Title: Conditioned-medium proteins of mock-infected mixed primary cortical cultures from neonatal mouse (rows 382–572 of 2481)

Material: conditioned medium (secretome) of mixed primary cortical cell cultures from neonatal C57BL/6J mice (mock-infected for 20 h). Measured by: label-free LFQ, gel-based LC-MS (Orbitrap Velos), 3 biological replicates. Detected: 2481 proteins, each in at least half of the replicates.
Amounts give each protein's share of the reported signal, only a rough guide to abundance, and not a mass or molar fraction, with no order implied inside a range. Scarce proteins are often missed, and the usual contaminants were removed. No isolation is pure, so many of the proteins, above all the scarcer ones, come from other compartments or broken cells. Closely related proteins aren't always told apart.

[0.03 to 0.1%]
gene	accession	protein	known_location
Actr1a	P61164	Alpha-centractin	cytoplasm and cytoskeleton
Ap1m1	P35585	AP-1 complex subunit mu-1	Golgi and cytoplasmic vesicle
Ap2a1	P17426	AP-2 complex subunit alpha-1	cell membrane and membrane
Arf1/Arf3	P84078	ADP-ribosylation factor 1	Golgi and synapse
Atp5f1a	Q03265	ATP synthase F(1) complex subunit alpha, mitochondrial	mitochondrion and cell membrane
Bpnt1	Q9Z0S1	3'(2'),5'-bisphosphate nucleotidase 1	
C1qtnf5	Q8K479	Complement C1q tumor necrosis factor-related protein 5	secreted
Ca2	P00920	Carbonic anhydrase 2	cytoplasm and cell membrane
Capza1	P47753	F-actin-capping protein subunit alpha-1	cytoplasm and cytoskeleton
Casp3	P70677	Caspase-3	cytoplasm
Cbx1	P83917	Chromobox protein homolog 1	nucleus
Chi3l1	Q61362	Chitinase-3-like protein 1	secreted and extracellular space
Clic1	Q9Z1Q5	Chloride intracellular channel protein 1	nucleus and cytoplasm
Cndp2	Q9D1A2	Cytosolic non-specific dipeptidase	cytoplasm
Cops3	O88543	COP9 signalosome complex subunit 3	cytoplasm and nucleus
Dctn1	O08788	Dynactin subunit 1	cytoplasm and cytoskeleton
Ddah2	Q99LD8	Putative hydrolase DDAH2	cytoplasm and mitochondrion
Dstn	Q9R0P5	Destrin	
Eif2s3x	Q9Z0N1	Eukaryotic translation initiation factor 2 subunit 3, X-linked	cytoplasm and cytosol
Epdr1	Q99M71	Mammalian ependymin-related protein 1	lysosome and secreted
Fam120b	Q6RI63	Constitutive coactivator of peroxisome proliferator-activated receptor gamma	nucleus
Fh	P97807	Fumarate hydratase, mitochondrial	mitochondrion and cytoplasm
Fth1	P09528	Ferritin heavy chain	cytoplasm and cytoplasmic vesicle
Fubp1	Q91WJ8	Far upstream element-binding protein 1	nucleus
Gap43	P06837	Neuromodulin	cell membrane and cell projection
Gda	Q9R111	Guanine deaminase	
Glrx3	Q9CQM9	Glutaredoxin-3	cytoplasm and cytosol
Gstp1	P19157	Glutathione S-transferase P 1	cytoplasm and mitochondrion
H2az2/H2az1	Q3THW5	Histone H2A.V	nucleus and chromosome
Hnrnpf	Q9Z2X1	Heterogeneous nuclear ribonucleoprotein F	nucleus and nucleoplasm
Hsph1	Q61699	Heat shock protein 105 kDa	cytoplasm and nucleus
Igfbp7	Q61581	Insulin-like growth factor-binding protein 7	secreted
Itih5	Q8BJD1	Inter-alpha-trypsin inhibitor heavy chain H5	secreted
Lgals1	P16045	Galectin-1	secreted and extracellular space
Lmna	P48678	Prelamin-A/C	nucleus and nucleoplasm
Lta4h	P24527	Leukotriene A-4 hydrolase	cytoplasm
Magoh/Magohb	P61327	Protein mago nashi homolog	nucleus and cytoplasm
Myl6	Q60605	Myosin light polypeptide 6	
Myo6	Q64331	Unconventional myosin-VI	Golgi and nucleus
Naxe	Q8K4Z3	NAD(P)H-hydrate epimerase	mitochondrion and secreted
Nono	Q99K48	Non-POU domain-containing octamer-binding protein	nucleus and nucleolus
Npc2	Q9Z0J0	NPC intracellular cholesterol transporter 2	secreted and endoplasmic reticulum
Nucks1	Q80XU3	Nuclear ubiquitous casein and cyclin-dependent kinase substrate 1	nucleus and chromosome
Pafah1b2	Q61206	Platelet-activating factor acetylhydrolase IB subunit alpha2	cytoplasm
Picalm	Q7M6Y3	Phosphatidylinositol-binding clathrin assembly protein	cell membrane and membrane
Ppid	Q9CR16	Peptidyl-prolyl cis-trans isomerase D	cytoplasm and nucleus
Psmd2	Q8VDM4	26S proteasome non-ATPase regulatory subunit 2	
Psme2	P97372	Proteasome activator complex subunit 2	
Ptgds	O09114	Prostaglandin-H2 D-isomerase	rough endoplasmic reticulum and nucleus
Ptpa	P58389	Serine/threonine-protein phosphatase 2A activator	cytoplasm and nucleus
Ptprs	B0V2N1	Receptor-type tyrosine-protein phosphatase S	cell membrane and cell projection
Pura	P42669	Transcriptional activator protein Pur-alpha	nucleus
Qdpr	Q8BVI4	Dihydropteridine reductase	
Rab7a	P51150	Ras-related protein Rab-7a	cytoplasmic vesicle and phagosome membrane
Ranbp1	P34022	Ran-specific GTPase-activating protein	
Rbm8a	Q9CWZ3	RNA-binding protein 8A	nucleus and cytoplasm
Rida	P52760	2-iminobutanoate/2-iminopropanoate deaminase	cytoplasm and nucleus
Rps12	P63323	Small ribosomal subunit protein eS12	nucleus and nucleolus
Rps21	Q9CQR2	Small ribosomal subunit protein eS21	cytoplasm and cytosol
Rps28	P62858	Small ribosomal subunit protein eS28	cytoplasm and cytosol
Rps8	P62242	Small ribosomal subunit protein eS8	cytoplasm and membrane
Sec23a	Q01405	Protein transport protein Sec23A	cytoplasmic vesicle and copii-coated vesicle membrane
Serpinf1	P97298	Pigment epithelium-derived factor	secreted and melanosome
Serpinh1	P19324	Serpin H1	endoplasmic reticulum
Sf3a1	Q8K4Z5	Splicing factor 3A subunit 1	nucleus
Snrpd2	P62317	Small nuclear ribonucleoprotein Sm D2	cytoplasm and cytosol
Sub1	P11031	Activated RNA polymerase II transcriptional coactivator p15	nucleus
Tagln	P37804	Transgelin	cytoplasm
Tsnax	Q9QZE7	Translin-associated protein X	cytoplasm and perinuclear region
Twf1	Q91YR1	Twinfilin-1	cytoplasm and cytoskeleton
Txnl1	Q8CDN6	Thioredoxin-like protein 1	cytoplasm and nucleus
Vps35	Q9EQH3	Vacuolar protein sorting-associated protein 35	cytoplasm and membrane

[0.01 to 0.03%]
gene_name	protein_id	description	known_location
Acot7	Q91V12	Cytosolic acyl coenzyme A thioester hydrolase	cytoplasm and cytosol
Adh5	P28474	Alcohol dehydrogenase class-3	cytoplasm
Adss2	P46664	Adenylosuccinate synthetase isozyme 2	cytoplasm and mitochondrion
Akr1b1	P45376	Aldo-keto reductase family 1 member B1	cytoplasm
Ap1b1	O35643	AP-1 complex subunit beta-1	cytoplasmic vesicle and clathrin-coated vesicle membrane
Ap2m1	P84091	AP-2 complex subunit mu	cell membrane and membrane
Apex1	P28352	DNA repair nuclease/redox regulator APEX1	nucleus and nucleolus
Api5	O35841	Apoptosis inhibitor 5	nucleus and cytoplasm
Bax	Q07813	Apoptosis regulator BAX	mitochondrion and cytoplasm
Bcas1	Q80YN3	Breast carcinoma-amplified sequence 1 homolog	cytoplasm
Cab39	Q06138	Calcium-binding protein 39	cytoplasm
Cadm4	Q8R464	Cell adhesion molecule 4	membrane
Cars1	Q9ER72	Cysteine--tRNA ligase, cytoplasmic	cytoplasm
Clstn3	Q99JH7	Calsyntenin-3	postsynaptic cell membrane and endoplasmic reticulum
Cops2	P61202	COP9 signalosome complex subunit 2	cytoplasm and nucleus
Cox6b1	P56391	Cytochrome c oxidase subunit 6B1	mitochondrion
Cstb	Q62426	Cystatin-B	cytoplasm
Ctsz	Q9WUU7	Cathepsin Z	lysosome
Dag1	Q62165	Dystroglycan 1	secreted and extracellular space
Dars1	Q922B2	Aspartate--tRNA ligase, cytoplasmic	cytoplasm
Dhx9	O70133	ATP-dependent RNA helicase A	nucleus and nucleoplasm
Dnajc8	Q6NZB0	DnaJ homolog subfamily C member 8	nucleus
Dpysl4	O35098	Dihydropyrimidinase-related protein 4	cytoplasm
Dynll2	Q9D0M5	Dynein light chain 2, cytoplasmic	cytoplasm and cytoskeleton
Eci1	P42125	Enoyl-CoA delta isomerase 1, mitochondrial	mitochondrion
Eif2s1	Q6ZWX6	Eukaryotic translation initiation factor 2 subunit 1	cytoplasm and stress granule
Eif4a2	P10630	Eukaryotic initiation factor 4A-II	
Eif5a	P63242	Eukaryotic translation initiation factor 5A-1	cytoplasm and nucleus
Elavl2	Q60899	ELAV-like protein 2	
Eprs1	Q8CGC7	Bifunctional glutamate/proline--tRNA ligase	cytoplasm and cytosol
Fkbp4	P30416	Peptidyl-prolyl cis-trans isomerase FKBP4	cytoplasm and cytosol
G3bp1	P97855	Ras GTPase-activating protein-binding protein 1	cytoplasm and cytosol
Ggh	Q9Z0L8	Gamma-glutamyl hydrolase	secreted and extracellular space
Glo1	Q9CPU0	Lactoylglutathione lyase	
Gmfb	Q9CQI3	Glia maturation factor beta	
Gsr	P47791	Glutathione reductase, mitochondrial	mitochondrion and cytoplasm
Gsto1	O09131	Glutathione S-transferase omega-1	cytoplasm and cytosol
Hadh	Q61425	Hydroxyacyl-coenzyme A dehydrogenase, mitochondrial	mitochondrion and nucleus
Hdhd2	Q3UGR5	Haloacid dehalogenase-like hydrolase domain-containing protein 2	
Hexb	P20060	Beta-hexosaminidase subunit beta	lysosome and cytoplasmic vesicle
Hnrnpa0	Q9CX86	Heterogeneous nuclear ribonucleoprotein A0	nucleus
Hspg2	Q05793	Basement membrane-specific heparan sulfate proteoglycan core protein	secreted and extracellular space
Jup	Q02257	Junction plakoglobin	cell junction and adherens junction
Khsrp	Q3U0V1	Far upstream element-binding protein 2	nucleus and cytoplasm
Lap3	Q9CPY7	Cytosol aminopeptidase	cytoplasm
Lasp1	Q61792	LIM and SH3 domain protein 1	cytoplasm and cell cortex
Lgals3bp	Q07797	Galectin-3-binding protein	secreted and extracellular space
Lrp1	Q91ZX7	Prolow-density lipoprotein receptor-related protein 1	cell membrane and membrane
Map1lc3b	Q9CQV6	Microtubule-associated protein 1 light chain 3 beta	cytoplasmic vesicle and autophagosome membrane
Me1	P06801	NADP-dependent malic enzyme	cytoplasm
Metrn	Q8C1Q4	Meteorin	secreted
Mif	P34884	Macrophage migration inhibitory factor	secreted and cytoplasm
Mtpn	P62774	Myotrophin	cytoplasm and nucleus
Mydgf	Q9CPT4	Myeloid-derived growth factor	secreted and endoplasmic reticulum
Nap1l1	P28656	Nucleosome assembly protein 1-like 1	nucleus and cytoplasm
Nell2	Q61220	Protein kinase C-binding protein NELL2	secreted
Nfasc	Q810U3	Neurofascin	cell membrane
Nit2	Q9JHW2	Omega-amidase NIT2	cytoplasm
Nlgn3	Q8BYM5	Neuroligin-3	cell membrane and synapse
Nrdc	Q8BHG1	Nardilysin	mitochondrion and cell projection
Nucb1	Q02819	Nucleobindin-1	Golgi and cytoplasm
Numa1	E9Q7G0	Nuclear mitotic apparatus protein 1	nucleus and nucleoplasm
Nutf2	P61971	Nuclear transport factor 2	cytoplasm and cytosol
Oat	P29758	Ornithine aminotransferase, mitochondrial	mitochondrion
Ogn	Q62000	Mimecan	secreted and extracellular space
Pafah1b3	Q61205	Platelet-activating factor acetylhydrolase IB subunit alpha1	cytoplasm
Pcbp1	P60335	Poly(rC)-binding protein 1	nucleus and cytoplasm
Pcbp2	Q61990	Poly(rC)-binding protein 2	nucleus and cytoplasm
Pcmt1	P23506	Protein-L-isoaspartate(D-aspartate) O-methyltransferase	cytoplasm and cytosol
Pdxk	Q8K183	Pyridoxal kinase	cytoplasm and cytosol
Phpt1	Q9DAK9	14 kDa phosphohistidine phosphatase	cytoplasm
Ppp1r7	Q3UM45	Protein phosphatase 1 regulatory subunit 7	nucleus
Ppp2cb	P62715	Serine/threonine-protein phosphatase 2A catalytic subunit beta isoform	cytoplasm and nucleus
Ppp2r2a	Q6P1F6	Serine/threonine-protein phosphatase 2A 55 kDa regulatory subunit B alpha isoform	
Ppp3cb	P48453	Serine/threonine-protein phosphatase 2B catalytic subunit beta isoform	cytoplasm
Prdx4	O08807	Peroxiredoxin-4	cytoplasm and endoplasmic reticulum
Prkcsh	O08795	Glucosidase 2 subunit beta	endoplasmic reticulum
Prpf3	Q922U1	U4/U6 small nuclear ribonucleoprotein Prp3	nucleus
Psap	Q61207	Prosaposin	secreted and lysosome
Psmd1	Q3TXS7	26S proteasome non-ATPase regulatory subunit 1	
Psmd11	Q8BG32	26S proteasome non-ATPase regulatory subunit 11	
Psmd5	Q8BJY1	26S proteasome non-ATPase regulatory subunit 5	
Psme3	P61290	Proteasome activator complex subunit 3	nucleus and cytoplasm
Ptprf	A2A8L5	Receptor-type tyrosine-protein phosphatase F	membrane
Ptprz1	B9EKR1	Receptor-type tyrosine-protein phosphatase zeta	cell membrane and secreted
Qsox1	Q8BND5	Sulfhydryl oxidase 1	Golgi and secreted
Rad23b	P54728	UV excision repair protein RAD23 homolog B	nucleus and cytoplasm
Rpl11	Q9CXW4	Large ribosomal subunit protein uL5	nucleus and nucleolus
Rpl22	P67984	Large ribosomal subunit protein eL22	cytoplasm
Rpl27	P61358	Large ribosomal subunit protein eL27	cytoplasm and cytosol
Rpl8	P62918	Large ribosomal subunit protein uL2	cytoplasm
Rps19	Q9CZX8	Small ribosomal subunit protein eS19	cytoplasm and nucleus
Rps7	P62082	Small ribosomal subunit protein eS7	cytoplasm and cytoskeleton
Rsu1	Q01730	Ras suppressor protein 1	
Rtn3	Q9ES97	Reticulon-3	endoplasmic reticulum and Golgi
Sdcbp	O08992	Syntenin-1	cell junction and focal adhesion
Sephs1	Q8BH69	Selenide, water dikinase 1	cell membrane and nucleus
Serbp1	Q9CY58	SERPINE1 mRNA-binding protein 1	cytoplasm and nucleus
Serping1	P97290	Plasma protease C1 inhibitor	secreted
Sez6	Q7TSK2	Seizure protein 6	cell membrane and cell projection
Snrpa1	P57784	U2 small nuclear ribonucleoprotein A'	nucleus
Snrpb/Snrpn	P27048	Small nuclear ribonucleoprotein-associated protein B	cytoplasm and cytosol
Snrpe	P62305	Small nuclear ribonucleoprotein E	cytoplasm and cytosol
Srm	Q64674	Spermidine synthase	
Srsf3	P84104	Serine/arginine-rich splicing factor 3	nucleus and cytoplasm
Stx12	Q9ER00	Syntaxin-12	endosome membrane and Golgi
Tagln2	Q9WVA4	Transgelin-2	
Tln1	P26039	Talin-1	cell projection and ruffle membrane
Tmsb10	Q6ZWY8	Thymosin beta-10	cytoplasm and cytoskeleton
Top2b	Q64511	DNA topoisomerase 2-beta	nucleus and nucleolus
Tpp2	Q64514	Tripeptidyl-peptidase 2	cytoplasm and nucleus
Tpr	F6ZDS4	Nucleoprotein TPR	nucleus and nuclear pore complex
Trim28	Q62318	Transcription intermediary factor 1-beta	nucleus
U2af2	P26369	Splicing factor U2AF 65 kDa subunit	nucleus
Ube2v2	Q9D2M8	Ubiquitin-conjugating enzyme E2 variant 2	
Uchl3/Uchl4	Q9JKB1	Ubiquitin carboxyl-terminal hydrolase isozyme L3	cytoplasm
Vapa	Q9WV55	Vesicle-associated membrane protein-associated protein A	endoplasmic reticulum and cell membrane
Ykt6	Q9CQW1	Synaptobrevin homolog YKT6	cytoplasm and cytosol
Znf207	Q9JMD0	BUB3-interacting and GLEBS motif-containing protein ZNF207	nucleus and chromosome